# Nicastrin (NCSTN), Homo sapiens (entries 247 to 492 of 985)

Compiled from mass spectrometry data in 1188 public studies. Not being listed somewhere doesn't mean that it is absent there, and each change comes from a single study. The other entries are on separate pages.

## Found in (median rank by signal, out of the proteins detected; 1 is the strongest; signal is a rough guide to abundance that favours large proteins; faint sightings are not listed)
• craniopharyngioma | #1400 of 3600 (1 study)
• OCI-AML5 cells | #1700 of 5900 (1 study)
• tumor pericytes | #1700 of 5600 (1 study)
• iPSC-derived podocytes | #1300 of 3400 (1 study)
• CD8+ CAR-T cells | #1800 of 6400 (1 study)
• fibroblasts | #1700 of 5700 (6 studies, 950 to 3200)
• MM.1S cells | #1700 of 5600 (6 studies, 1200 to 4400)
• ML-2 cells | #1700 of 5800 (1 study)
• liver metastasis | #1900 of 7000 (1 study)
• WI-38 cells | #1100 of 2500 (1 study)
• skin | #1400 of 3700 (7 studies, 140 to 3000)
• kidney organoids | #1400 of 3800 (2 studies, 1100 to 1700)
• pancreatic neuroendocrine neoplasm | #1900 of 7000 (1 study)
• OCI-AML2 cells | #1700 of 5200 (2 studies, 1300 to 2000)
• HPNE cells | #1600 of 4900 (1 study)
• HEK293A cells | #1500 of 4400 (1 study)
• OMM2.3 cells | #1300 of 3300 (1 study)
• cardiac fibroblasts | #1300 of 3200 (2 studies, 1200 to 1400)
• trigeminal ganglion | #1100 of 2300 (1 study)
• hTERT-BJ-5ta fibroblasts | #1100 of 2300 (1 study)
• NT2-D1 cells | #1600 of 4800 (1 study)
• THP-1 cells (Homo sapiens with Mycobacterium marinum) | #1300 of 3100 (1 study)
• HEK293 cells | #1900 of 6400 (41 studies, middle half 1500 to 2400)
• SK-MEL-147 cells | #2100 of 8000 (1 study)
• adipose tissue mast cells | #1300 of 3000 (1 study)
• SUM159PT cells | #1700 of 5500 (3 studies, 1500 to 2900)
• thrombus | #820 of 1200 (1 study)
• monocyte-derived mature dendritic cells (Homo sapiens with Human alphaherpesvirus 1) | #1500 of 3900 (1 study)
• olfactory mucosa | #1400 of 3300 (1 study)
• HEK293T cells | #1800 of 5700 (37 studies, middle half 1600 to 2600)
• mesenchymal stem cells | #1400 of 3300 (3 studies, 1100 to 1900)
• skin tumor | #1900 of 6500 (1 study)
• MM6 cells | #1800 of 5900 (1 study)
• temporal cortex | #1700 of 4800 (2 studies, 1300 to 2000)
• SD-1 cells | #1800 of 5700 (1 study)
• KGN cells | #1500 of 4100 (3 studies, 1200 to 1700)
• triple-negative breast cancer cells | #1100 of 2300 (1 study)
• induced pluripotent stem cells | #2100 of 7300 (17 studies, middle half 1300 to 2800)
• cerebrospinal fluid | #950 of 1600 (3 studies, 770 to 990)
• BT12 cells | #1200 of 2400 (1 study)
• MRC-5 cells (Homo sapiens with Simian adenovirus Y25 with Severe acute respiratory syndrome coronavirus 2) | #1900 of 5900 (1 study)
• stratum corneum | #1400 of 3500 (1 study)
• exocrine pancreas | #1800 of 5800 (2 studies, 1200 to 2500)
• MDA-MB-231 cells | #1700 of 4900 (29 studies, middle half 1400 to 2100)
• MUTZ-3 cells | #1600 of 4200 (1 study)
• A431 cells | #1900 of 6200 (4 studies, 1000 to 2500)
• cerebral organoids | #1900 of 6100 (7 studies, 800 to 4100)
• iPSC-derived retinal pigment epithelium | #2100 of 7600 (1 study)
• H1299 cells | #2100 of 7300 (3 studies, 2000 to 2500)
• dermal lymphatic endothelial cells | #1700 of 4600 (1 study)
• A549 cells | #2000 of 6400 (25 studies, middle half 1500 to 2700)
• pelvis | #1800 of 5400 (1 study)
• synovial fibroblasts | #1900 of 6000 (1 study)
• CD4+ T cells | #2200 of 7700 (2 studies, 1400 to 3000)
• K029A cells | #2000 of 6600 (1 study)
• urine | #1200 of 2100 (4 studies, 540 to 1600)
• high-grade glioma | #1700 of 4600 (1 study)
• CuFi-5 cells | #1500 of 3700 (1 study)
• lung | #1800 of 5300 (6 studies, 1500 to 6100)
• OCI-AML3 cells | #1600 of 4300 (3 studies, 1400 to 2100)
• small airway | #1300 of 2600 (1 study)
• brain organoids (Homo sapiens with Oropouche virus) | #1800 of 5200 (1 study)
• MKL-1 cells (Homo sapiens with Merkel cell polyomavirus) | #1600 of 3900 (1 study)
• articular chondrocytes | #2100 of 7200 (1 study)
• EOL-1 cells | #1900 of 5900 (1 study)
• ovarian tumor | #2200 of 7300 (3 studies, 2000 to 2300)
• gingival crevicular fluid (Homo sapiens with microbial community) | #1300 of 2500 (1 study)
• feces (microbial community with Homo sapiens) | #1400 of 3000 (1 study)
• THP-1 cells (Homo sapiens with Semliki Forest virus) | #1800 of 4900 (1 study)
• Mono-Mac-6 cells | #2000 of 6000 (1 study)
• coronary artery endothelial cells | #1700 of 4700 (3 studies, 1400 to 2100)
• stem cell-derived cerebral organoids | #1900 of 5600 (1 study)
• epidermal keratinocytes | #1500 of 3400 (2 studies, 1000 to 1900)
• jejunal mucosa | #2000 of 6400 (1 study)
• VCaP cells | #2000 of 6300 (2 studies)
• HT-29 cells | #2300 of 8300 (4 studies, 1600 to 3500)
• aortic smooth muscle cells | #1800 of 5300 (1 study)
• pericytes | #2100 of 6500 (1 study)
• epithelium overlying fibroblastic foci | #1300 of 2500 (1 study)
• EGI-1 cells | #1900 of 5800 (1 study)
• A549-hACE2 cells | #2100 of 6700 (1 study)
• HGEK-16 gingival keratinocytes (Homo sapiens with Aggregatibacter aphrophilus) | #1500 of 3300 (1 study)
• HFFF-TERT fibroblasts (Homo sapiens with Human betaherpesvirus 5) | #2000 of 6200 (1 study)
• soleus muscle | #1500 of 3600 (1 study)
• RPMI-8226 cells | #2000 of 6200 (2 studies, 1100 to 2900)
• dentate gyrus | #1800 of 4900 (1 study)
• mature monocyte-derived dendritic cells (Homo sapiens with human herpesvirus 2) | #1600 of 3800 (1 study)
• U2OS cells | #1800 of 5000 (19 studies, middle half 1400 to 2200)
• epithelial cells | #1400 of 2900 (1 study)
• trophectoderm-like cells | #2400 of 8600 (1 study)
• mature monocyte-derived dendritic cells | #1600 of 3800 (1 study)
• colorectal adenoma | #1900 of 5200 (2 studies, 1600 to 2100)
• KG-1a cells | #2000 of 6000 (1 study)
• PEO1 cells | #2100 of 6300 (1 study)
• TIG-3 cells | #2100 of 6700 (1 study)
• midbrain organoids | #1700 of 4400 (2 studies, 1500 to 1900)
• H1944 cells | #1300 of 2700 (1 study)
• 293T cells | #1900 of 5400 (2 studies, 1200 to 2600)
• MCF-7 cells | #2000 of 6100 (22 studies, middle half 1600 to 2500)
• monocyte-derived mature dendritic cells (Homo sapiens with Human alphaherpesvirus 2) | #1600 of 3900 (1 study)
• monocyte-derived mature dendritic cells | #1600 of 3900 (1 study)
• Caco-2 cells | #1800 of 4900 (4 studies, 1400 to 2000)
• glioblastoma cells | #1900 of 5000 (6 studies, 1100 to 2500)
• Kasumi-1 cells | #1800 of 4500 (3 studies, 970 to 2800)
• NCI-H292 cells | #1200 of 2000 (1 study)
• glioblastoma stem cells | #1300 of 2500 (1 study)
• trophoblast stem cells | #1900 of 5200 (2 studies, 1500 to 2300)
• Caco-2 cells (Homo sapiens with Severe acute respiratory syndrome coronavirus 2) | #1900 of 5100 (4 studies, 1800 to 3000)
• A549 cells (Homo sapiens with Influenza A virus) | #2200 of 7100 (4 studies, 1900 to 2900)
• VM-Cub-1 cells | #1300 of 2400 (1 study)
• OE33 cells | #2000 of 5500 (1 study)
• induced hepatocytes | #2000 of 5900 (1 study)
• HT-1080 cells | #1900 of 5000 (5 studies, 890 to 2600)
• cortical neurons | #1200 of 2200 (1 study)
• Ishikawa cells | #1900 of 5400 (2 studies, 1500 to 2300)
• HPAF-II cells | #1900 of 4900 (1 study)
• A549-hACE2 cells (Homo sapiens with Severe acute respiratory syndrome coronavirus 2) | #2200 of 6700 (1 study)
• bone marrow leukemic blasts | #1200 of 2200 (1 study)
• iPSC-derived neurons | #2200 of 6800 (6 studies, 1300 to 3900)
• SKOV3-IP1 cells | #2100 of 6300 (1 study)
• oral squamous cell carcinoma | #1800 of 4600 (1 study)
• HLE-B3 cells | #1800 of 4600 (1 study)
• kidney | #1700 of 4200 (4 studies, 1500 to 4100)
• Huh7 xenograft tumor (Homo sapiens with Mus musculus) | #1800 of 4400 (1 study)
• leukemic stem/progenitor cells | #2400 of 7800 (1 study)
• SCC13 cells | #1800 of 4400 (1 study)
• cortical organoids | #1900 of 4900 (4 studies, 1300 to 2500)
• BJ-5ta cells | #2200 of 6400 (1 study)
• HGEK-16 gingival keratinocytes (Homo sapiens with Aggregatibacter actinomycetemcomitans) | #1600 of 3300 (1 study)
• substantia nigra | #1900 of 5000 (2 studies, 1800 to 2100)
• PLB-985 cells | #2100 of 5900 (1 study)
• T47D cells | #1600 of 3600 (7 studies, 1100 to 1900)
• OKF6/TERT1 cells | #1800 of 4100 (1 study)
• imBMEP-A cells | #1600 of 3500 (1 study)
• TEX cells | #2300 of 6800 (1 study)
• A673 cells | #2100 of 5900 (2 studies, 1400 to 2800)
• iPSC-derived cortical neurons | #2000 of 5500 (2 studies, 1400 to 2700)
• KG-1 cells | #2100 of 6000 (1 study)
• Ewing sarcoma cells | #2400 of 7300 (1 study)
• pancreas | #1400 of 2600 (7 studies, 190 to 2300)
• U251 cells | #2000 of 5400 (3 studies, 1700 to 2600)
• U937 cells | #1900 of 4900 (5 studies, 1200 to 3500)
• A375R cells | #2100 of 5600 (1 study)
• H1975 cells | #1500 of 3000 (1 study)
• MIA PaCa-2 cells | #2100 of 5600 (10 studies, middle half 1300 to 2400)
• SK-BR-3 cells | #2100 of 5700 (2 studies, 1900 to 2300)
• enteroids | #2200 of 6300 (1 study)
• telencephalic organoids | #2100 of 5900 (1 study)
• AC16 cells | #2200 of 6500 (2 studies, 2000 to 2500)
• HepaRG cells | #1300 of 2200 (1 study)
• placenta barrier model | #2300 of 7000 (1 study)
• EBC-1 cells | #2000 of 5000 (2 studies, 1500 to 2500)
• SeAx cells | #1700 of 3500 (1 study)
• A375 cells | #2200 of 5900 (14 studies, middle half 1800 to 2400)
• meningioma | #1300 of 2100 (1 study)
• DAOY cells | #2200 of 5900 (2 studies, 1600 to 2700)
• ovarian carcinoma | #1900 of 4400 (1 study)
• MDA-MB-415 cells | #1800 of 4000 (1 study)
• trophectoderm stem cells | #1600 of 3000 (1 study)
• SET-2 cells | #2200 of 5900 (1 study)
• sonicate fluid | #1500 of 2700 (1 study)
• SCaBER cells | #2100 of 5400 (1 study)
• cerebellum | #1700 of 3500 (4 studies, 1100 to 1900)
• lung alveoli | #1200 of 1700 (1 study)
• HGEK-16 gingival keratinocytes (Homo sapiens with Aggregatibacter aphrophilus with Aggregatibacter actinomycetemcomitans) | #1600 of 3300 (1 study)
• mesangial cells | #2400 of 6800 (1 study)
• BLM cells | #2500 of 7700 (1 study)
• HAP1 cells | #2400 of 7100 (10 studies, middle half 2100 to 3000)
• thyroid gland | #1800 of 4100 (2 studies, 1400 to 2300)
• exocrine pancreas parenchyma | #1400 of 2500 (1 study)
• HPAC cells | #2300 of 6100 (1 study)
• aortic valve | #1800 of 3800 (1 study)
• ovarian clear cell carcinoma cells | #2300 of 6100 (1 study)
• SNU-C5 cells (Homo sapiens with Escherichia coli) | #2800 of 9100 (1 study)
• LN-229 cells | #1600 of 2900 (1 study)
• BT-20 cells | #2300 of 6000 (2 studies, 1600 to 2900)
• epidermis | #1500 of 2600 (1 study)
• 1321N1 cells | #3000 of 11000 (1 study)
• embryonic stem cells | #2500 of 7100 (6 studies, 1000 to 3100)
• RC-K8 cells | #2600 of 7800 (1 study)
• 293T cells (Homo sapiens with Severe acute respiratory syndrome coronavirus 2) | #2600 of 7600 (1 study)
• colorectal tumor | #2100 of 5100 (4 studies, 1000 to 2600)
• HFFF2 cells | #2400 of 6700 (1 study)
• CD4+ CAR-T cells | #2100 of 5100 (1 study)
• neuroblastoma cells | #1800 of 3800 (1 study)
• LPS141 cells | #2400 of 6600 (1 study)
• brain | #2100 of 5100 (3 studies, 1200 to 2400)
• Expi293F cells | #1700 of 3400 (1 study)
• SNU-C5 cells | #2600 of 8000 (1 study)
• Huh7 cells (Homo sapiens with Severe acute respiratory syndrome coronavirus 2) | #2300 of 5900 (2 studies, 2100 to 2400)
• intracellular in epithelial cells (Pseudomonas aeruginosa with Homo sapiens) | #1900 of 4200 (1 study)
• UT-7 cells | #2300 of 5900 (1 study)
• urothelial tumor cells | #1800 of 3700 (1 study)
• GAMG cells | #2500 of 7000 (2 studies, 2100 to 2900)
• HFF-1 cells (Homo sapiens with Monkeypox virus) | #1600 of 3000 (1 study)
• SW1710 cells | #1500 of 2500 (1 study)
• AsPC-1 cells | #2200 of 5300 (2 studies, 2000 to 2400)
• foreskin fibroblasts | #1600 of 3000 (3 studies, 1500 to 1700)
• renal proximal tubular epithelial cells (Homo sapiens with BK polyomavirus) | #2600 of 7500 (1 study)
• lentoid bodies | #2800 of 8700 (1 study)
• amniotic fluid cells | #1400 of 2200 (2 studies, 1200 to 1600)
• CD8+ T cell clones | #1600 of 2800 (1 study)
• SK-N-BE(2) cells | #2400 of 6600 (2 studies, 1900 to 3000)
• C-28/I2 cells | #1900 of 3800 (1 study)
• cancer cell lines | #2500 of 6900 (2 studies, 1200 to 3800)
• melanoma tumor | #1600 of 2700 (1 study)
• MEG-01 cells | #2600 of 7300 (2 studies, 2000 to 3100)
• iPSC-derived cardiomyocyte differentiation culture | #2000 of 4400 (1 study)
• renal proximal tubular epithelial cells | #2600 of 7500 (1 study)
• WM-266-4 cells | #1500 of 2500 (1 study)
• 2102Ep cells | #1700 of 3200 (1 study)
• BJ fibroblasts | #1500 of 2500 (1 study)
• colon | #2000 of 4400 (5 studies, 1800 to 3800)
• CD34+ bone marrow cells | #2000 of 4100 (1 study)
• low-density neutrophils | #1700 of 3200 (1 study)
• pancreatic duct-like organoids | #2200 of 5200 (2 studies, 850 to 3500)
• SW480 cells | #2600 of 6900 (7 studies, 2100 to 4200)
• Huh7 cells (Homo sapiens with MERS coronavirus) | #2500 of 6900 (1 study)
• THP-1 macrophages (Homo sapiens with Vaccinia virus) | #2600 of 7200 (1 study)
• dermis | #1500 of 2500 (2 studies, 1300 to 1800)
• intermediate monocytes | #2000 of 4100 (1 study)
• HK-2 cells (Homo sapiens with Severe acute respiratory syndrome coronavirus 2) | #2000 of 4300 (1 study)
• endothelial cells | #2000 of 4300 (1 study)
• placenta | #1500 of 2500 (1 study)
• pancreatic tumor epithelium | #1700 of 3200 (1 study)
• UM-UC-3 cells | #2000 of 4100 (2 studies, 1700 to 2300)
• HFFF2 cells (Homo sapiens with Human betaherpesvirus 5) | #2600 of 6800 (1 study)
• breast | #2500 of 6600 (2 studies, 2100 to 3000)
• HGEK-16 gingival keratinocytes | #1700 of 3100 (1 study)
• lung tumor | #2200 of 4700 (5 studies, 1100 to 2200)
• frontal cortex | #2200 of 5100 (2 studies, 2100 to 2300)
• WaGa cells (Homo sapiens with Merkel cell polyomavirus) | #2000 of 4200 (1 study)
• A549 cells (Homo sapiens with Influenza B virus) | #2300 of 5300 (1 study)
• podocytes | #1600 of 2700 (2 studies, 1200 to 2000)
• infrarenal aorta | #1500 of 2300 (1 study)
• honeycomb cyst airway | #1900 of 3500 (1 study)
• LUHMES cells | #2200 of 4700 (2 studies)
• ChiPS4 cells | #2000 of 3900 (1 study)
• SW620 cells | #2600 of 6800 (3 studies, 1900 to 3900)
• brown adipocytes | #1800 of 3100 (1 study)
• LS180 cells | #3300 of 11000 (1 study)
• H4 cells | #2300 of 5100 (1 study)
• left ventricle myocardium | #1700 of 2700 (1 study)
• synovial membrane | #2700 of 7000 (1 study)
• peripheral blood mononuclear cells | #2500 of 6300 (3 studies, 2300 to 2700)
• esophageal epithelium | #1600 of 2500 (1 study)